**SP_0946 S1 motif domain-containing protein, Streptococcus pneumoniae [sp_0946]**

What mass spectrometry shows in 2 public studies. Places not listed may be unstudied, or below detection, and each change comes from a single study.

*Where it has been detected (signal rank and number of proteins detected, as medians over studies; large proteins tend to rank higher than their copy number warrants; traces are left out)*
- cultured cells — #610 of 1000 (1 study)

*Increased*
- in vivo-mimicking metal medium (IVM-CDM) vs standard CDM, in Streptococcus pneumoniae strain BHN100 cultured to exponential phase: 1.6x (n=3)
- in vivo-mimicking metal medium (IVM-CDM) vs standard CDM, in Streptococcus pneumoniae strain BHN418 cultured to exponential phase: 1.7x (n=3)